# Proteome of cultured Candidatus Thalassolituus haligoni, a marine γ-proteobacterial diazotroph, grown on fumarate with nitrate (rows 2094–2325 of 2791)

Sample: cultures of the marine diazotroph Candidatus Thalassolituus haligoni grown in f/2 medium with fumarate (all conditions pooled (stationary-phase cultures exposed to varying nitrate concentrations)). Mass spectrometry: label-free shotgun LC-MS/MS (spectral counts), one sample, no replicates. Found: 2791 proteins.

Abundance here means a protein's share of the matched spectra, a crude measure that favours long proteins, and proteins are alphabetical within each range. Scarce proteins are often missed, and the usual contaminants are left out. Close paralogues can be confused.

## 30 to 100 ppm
gene_or_accession	description
peg1032	FOG: WD40 repeat
peg1061	hypothetical protein
peg1078	Cyclohexanone monooxygenase (EC 1.14.13.22)
peg11	FIG143263: Glycosyl transferase / Lysophospholipid acyltransferase
peg1106	Two-component hybrid sensor and regulator
peg111	Cell division protein FtsX
peg1110	Urea ABC transporter, permease protein UrtB
peg1114	Urease accessory protein UreD
peg1115	Urease gamma subunit (EC 3.5.1.5)
peg1127	LysR family transcriptional regulator PA3398
peg113	Antiholin-like protein LrgA
peg1145	Membrane protein required for beta-lactamase induction
peg1170	Flagellar regulatory protein FleQ
peg1173	methylated-DNA--protein-cysteine methyltransferase-related protein
peg12	Acyl carrier protein (ACP1)
peg120	Glutamine amidotransferase, class-II
peg1205	Transcriptional regulator, AraC family
peg1212	Small-conductance mechanosensitive channel
peg1254	3-dehydroquinate dehydratase II (EC 4.2.1.10)
peg1304	Protein-N(5)-glutamine methyltransferase PrmB, methylates LSU ribosomal protein L3p
peg1319	diguanylate cyclase/phosphodiesterase (GGDEF & EAL domains) with PAS/PAC sensor(s)
peg1336	
peg1362	SAM-dependent methyltransferase (EC 2.1.1.-)
peg1389	FIG039767: hypothetical protein
peg1433	ComEA protein
peg1452	Protein-export membrane protein SecF (TC 3.A.5.1.1)
peg1454	Transcriptional regulator, LysR family
peg1464	hypothetical protein
peg147	hypothetical protein
peg1511	hypothetical protein
peg1514	Esterase/lipase/thioesterase family active site
peg1533	diguanylate cyclase/phosphodiesterase (GGDEF & EAL domains) with PAS/PAC sensor(s)
peg1536	ATP-dependent helicase HrpB
peg155	FIG00463802: hypothetical protein
peg1552	Putrescine transport ATP-binding protein PotA (TC 3.A.1.11.1)
peg1562	hypothetical protein
peg1563	Cytochrome b
peg159	Flavodoxin reductases (ferredoxin-NADPH reductases) family 1
peg1599	Transcriptional regulator, MerR family
peg1618	conserved hypothetical protein
peg162	3-oxoacyl-[acyl-carrier protein] reductase (EC 1.1.1.100)
peg1620	ParE toxin protein
peg1638	Integral membrane protein
peg1639	hypothetical protein
peg1659	hypothetical protein
peg1661	Predicted signal transduction protein
peg1668	Succinate dehydrogenase hydrophobic membrane anchor protein
peg1679	Regulatory protein CysB
peg1690	DedD protein
peg1709	Transcriptional regulator, LysR family
peg1713	FIG018175: Predicted transmembrane protein
peg1730	Thioesterase family protein domain protein
peg1756	Na(+)-translocating NADH-quinone reductase subunit B (EC 1.6.5.-)
peg1771	hypothetical protein
peg1772	GNAT family acetyltransferase YjcF
peg1833	Ring hydroxylating dioxygenase, alpha subunit/Rieske (2Fe-2S) protein (EC 1.14.12.18)
peg1853	hypothetical protein
peg1862	Phage shock protein E
peg1867	Ribosomal large subunit pseudouridine synthase E (EC 4.2.1.70)
peg1882	tRNA 2-thiouridine synthesizing protein E (EC 2.8.1.-)
peg1883	hypothetical protein
peg1895	Two-component system sensor histidine kinase/response regulator, hybrid
peg1899	Styrene monooxygenase subunit A
peg1954	Cobalt-zinc-cadmium resistance protein CzcD
peg1967	Mobile element protein
peg1974	Transposase
peg1978	FIG020568: hypothetical protein
peg1979	hypothetical protein
peg1993	Cobalt-zinc-cadmium resistance protein CzcA
peg1996	Cobalt-zinc-cadmium resistance protein CzcD
peg1998	Glycogen debranching enzyme (EC 3.2.1.-)
peg2026	DNA-binding heavy metal response regulator
peg2040	General secretion pathway protein L
peg2042	General secretion pathway protein J
peg2064	UDP-N-acetylenolpyruvoylglucosamine reductase (EC 1.1.1.158)
peg2066	Tetraacyldisaccharide 4'-kinase (EC 2.7.1.130)
peg2080	General secretion pathway protein B
peg2098	putative exported protein
peg210	Shikimate kinase I (EC 2.7.1.71)
peg2131	Ribosomal RNA large subunit methyltransferase F (EC 2.1.1.51)
peg2142	hypothetical protein
peg2184	Flavodoxin 1
peg220	hypothetical protein
peg2204	Glycine cleavage system transcriptional activator GcvA
peg2207	Glutamine amidotransferase class-I (EC 6.3.5.2)
peg2234	FIG001353: Acetyltransferase
peg2274	FIG003003: hypothetical protein
peg2300	Cobyric acid synthase (EC 6.3.5.10)
peg2306	Vitamin B12 ABC transporter, ATPase component BtuD
peg2310	Lysophospholipase (EC 3.1.1.5)
peg2322	P46518 Late embryogenesis abundant protein Lea14-A {Gossypium hirsutum}
peg233	Two-component system response regulator QseB
peg2352	Phosphonate ABC transporter ATP-binding protein (TC 3.A.1.9.1)
peg2356	Fumarylacetoacetate hydrolase family protein
peg2358	Bll6421 protein
peg2361	3-oxoacyl-[acyl-carrier protein] reductase (EC 1.1.1.100)
peg2374	Putative cytoplasmic protein
peg2375	Glutamine amidotransferase, class I
peg2393	Recombination protein RecR
peg2398	hypothetical protein
peg2409	hypothetical protein
peg2416	hypothetical protein
peg2427	Exodeoxyribonuclease VII large subunit (EC 3.1.11.6)
peg2432	ATP-dependent DNA helicase RecS (RecQ family)
peg2443	Flavodoxin reductases (ferredoxin-NADPH reductases) family 1
peg2450	transcriptional regulator
peg2457	hypothetical protein
peg2493	Metal-dependent hydrolases of the beta-lactamase superfamily I
peg2506	4-hydroxybenzoyl-CoA thioesterase family active site
peg2585	Carbon monoxide-responsive transcriptional activator CooA
peg2620	Chromosome (plasmid) partitioning protein ParA
peg2670	hypothetical protein
peg2671	FIG01035535: hypothetical protein
peg2673	ABC-type multidrug transport system, ATPase component
peg268	RuBisCO operon transcriptional regulator CbbR
peg2713	Peptidase, M23/M37 family
peg2720	UDP-N-acetylglucosamine--N-acetylmuramyl-(pentapeptide) pyrophosphoryl-undecaprenol N-acetylglucosamine transferase (EC 2.4.1.227)
peg2730	FIG01065038: hypothetical protein
peg2733	Transglutaminase-like enzymes, putative cysteine proteases
peg2756	Aldehyde dehydrogenase (EC 1.2.1.3)
peg276	hypothetical protein
peg2779	Prevent host death protein, Phd antitoxin
peg2785	FIG000605: protein co-occurring with transport systems (COG1739)
peg2813	tmRNA-binding protein SmpB
peg2820	tRNA-specific adenosine-34 deaminase (EC 3.5.4.-)
peg2824	Transcriptional regulator, AsnC family
peg2852	Metallo-beta-lactamase family protein, RNA-specific
peg2878	2-dehydropantoate 2-reductase (EC 1.1.1.169)
peg2901	COG1496: Uncharacterized conserved protein
peg2905	Signal transduction histidine kinase
peg2912	hypothetical protein
peg2954	Putative periplasmic protein YibQ, distant homology with nucleoside diphosphatase and polysaccharide deacetylase
peg2956	hypothetical protein
peg2957	putative exported protein
peg3001	Cell division inhibitor
peg3003	Sirohydrochlorin cobaltochelatase (EC 4.99.1.3)
peg3010	Hypothetical protein COG3496
peg3020	hypothetical protein
peg3027	glutamyl-Q-tRNA synthetase
peg3032	2-amino-4-hydroxy-6-hydroxymethyldihydropteridine pyrophosphokinase (EC 2.7.6.3)
peg306	2-Oxobutyrate oxidase, putative
peg3077	hypothetical protein
peg3078	hypothetical protein
peg3099	5-carboxymethyl-2-oxo-hex-3- ene-1,7-dioate decarboxylase (EC 4.1.1.68) / 2-hydroxyhepta-2,4-diene-1,7-dioate isomerase (EC 5.3.3.-)
peg3101	2,4-dihydroxyhept-2-ene-1,7-dioic acid aldolase (EC 4.1.2.n4)
peg3122	FIG006231: RNA-binding protein
peg3152	Chemotaxis regulator - transmits chemoreceptor signals to flagelllar motor components CheY
peg3196	Ribosomal-protein-S18p-alanine acetyltransferase (EC 2.3.1.-)
peg3197	hypothetical protein
peg3215	FIG011178: rRNA methylase
peg3223	internalin, putative
peg3236	hypothetical protein
peg3286	Single-stranded-DNA-specific exonuclease RecJ (EC 3.1.-.-)
peg3331	Ribosomal large subunit pseudouridine synthase A (EC 4.2.1.70)
peg3332	Putative activity regulator of membrane protease YbbK
peg335	FIG137887: membrane protein related to purine degradation
peg3374	internalin, putative
peg3415	hypothetical protein
peg3419	Nitrogenase FeMo-cofactor scaffold and assembly protein NifE
peg3428	Putative oxidoreductase
peg3449	Regulatory protein, LysR:LysR, substrate-binding
peg3471	Putrescine transport ATP-binding protein PotG (TC 3.A.1.11.2)
peg3485	hypothetical protein
peg3504	Acetaldehyde dehydrogenase, acetylating, (EC 1.2.1.10) in gene cluster for degradation of phenols, cresols, catechol
peg3512	Creatinine amidohydrolase (EC 3.5.2.10)
peg3517	Catechol 2,3-dioxygenase (EC 1.13.11.2)
peg3524	3-oxoacyl-[acyl-carrier protein] reductase (EC 1.1.1.100)
peg3536	Positive regulator of phenol hydroxylase
peg3546	Enoyl-CoA hydratase (EC 4.2.1.17)
peg3547	3-hydroxyacyl-CoA dehydrogenase (EC 1.1.1.35) @ 17hydroxysteroid dehydrogenase type 10 (HSD10)-like
peg3581	Transcriptional regulator, LuxR family
peg3594	2-hydroxymuconic semialdehyde hydrolase (EC 3.7.1.9)
peg3595	Phenol hydroxylase, FAD- and [2Fe-2S]-containing reductase component DmpP
peg3608	hypothetical protein
peg3616	3-oxoacyl-[acyl-carrier protein] reductase (EC 1.1.1.100)
peg3617	Agmatinase (EC 3.5.3.11)
peg3618	probable transcriptional regulator
peg3635	Sarcosine oxidase alpha subunit (EC 1.5.3.1)
peg3648	Electron transfer flavoprotein, alpha subunit
peg3660	3-ketoacyl-CoA thiolase (EC 2.3.1.16)
peg3664	LysR family transcriptional regulator near succinyl-CoA:3-ketoacid-coenzyme A transferase
peg3671	possible ethanolamine utilization protein EutQ
peg3675	Nitrate/nitrite response regulator protein
peg3698	DNA repair protein RadC
peg3711	FIG01059967: hypothetical protein
peg3722	hypothetical protein
peg3752	Phosphate transport system permease protein PstC (TC 3.A.1.7.1)
peg3754	Acyl-CoA hydrolase (EC 3.1.2.20)
peg3792	Homoserine O-acetyltransferase (EC 2.3.1.31)
peg3824	hypothetical protein
peg3831	hypothetical protein
peg3845	Isoquinoline 1-oxidoreductase alpha subunit (EC 1.3.99.16)
peg3849	Transcriptional regulator, LysR family
peg386	hypothetical protein
peg3878	Copper sensory histidine kinase CpxA
peg3913	FIG01057266: hypothetical protein
peg3916	Putative uncharacterized protein ydbH
peg3953	Thymidylate synthase (EC 2.1.1.45)
peg3958	Adenosine (5')-pentaphospho-(5'')-adenosine pyrophosphohydrolase (EC 3.6.1.-)
peg3965	FIG001590: Putative conserved exported protein precursor
peg403	Glucokinase (EC 2.7.1.2)
peg464	3-hydroxyacyl-CoA dehydrogenase PaaC (EC 1.1.1.-)
peg472	Phenylacetate-CoA oxygenase/reductase, PaaK subunit
peg482	Transcriptional regulator
peg486	Glyoxalase family protein
peg491	Metal-dependent hydrolase
peg520	4-hydroxy-2-oxovalerate aldolase (EC 4.1.3.39)
peg534	Pyrogallol hydroxytransferase( EC:1.97.1.2 )
peg550	FIG005548: transport protein
peg551	Universal stress protein
peg559	Transcriptional regulator, GntR family
peg574	Protocatechuate 4,5-dioxygenase beta chain (EC 1.13.11.8)
peg60	Transcriptional regulator, DeoR family
peg610	Il-IS_2, transposase
peg622	hypothetical protein
peg625	Gentisate 1,2-dioxygenase (EC 1.13.11.4)
peg649	Cytochrome c-type biogenesis protein CcmC, putative heme lyase for CcmE
peg693	Formamidase (EC 3.5.1.49)
peg696	Urea ABC transporter, ATPase protein UrtE
peg733	Thiol-disulfide isomerase and thioredoxin
peg761	hypothetical protein
peg782	Chromosome initiation inhibitor
peg797	Transcriptional regulator, LysR family
peg798	Predicted aminoglycoside phosphotransferase
peg799	Isovaleryl-CoA dehydrogenase (EC 1.3.8.4)
peg822	Transcriptional regulator, LysR family
peg834	P-hydroxyphenylacetate hydroxylase C1:reductase component
peg835	P-hydroxyphenylacetate hydroxylase C2:oxygenase component
peg860	Cys-tRNA(Pro) deacylase YbaK
peg925	Anthranilate synthase, amidotransferase component (EC 4.1.3.27) @ Para-aminobenzoate synthase, amidotransferase component (EC 2.6.1.85)
peg950	hypothetical protein
peg966	Bll5684 protein